FTO, FTO alpha-ketoglutarate dependent dioxygenase, Chlorocebus sabaeus [A0A0D9QZ22]

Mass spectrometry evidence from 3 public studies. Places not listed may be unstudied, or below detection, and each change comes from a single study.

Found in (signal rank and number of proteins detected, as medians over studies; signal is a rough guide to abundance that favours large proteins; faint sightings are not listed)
- Vero E6 cells: no. 2100 of 6100 (1 study)
- COS-7 cells: no. 2800 of 7900 (1 study)
- Vero E6 cells (Chlorocebus sabaeus with Severe acute respiratory syndrome coronavirus 2): no. 2400 of 5200 (2 studies, 2200 to 2600)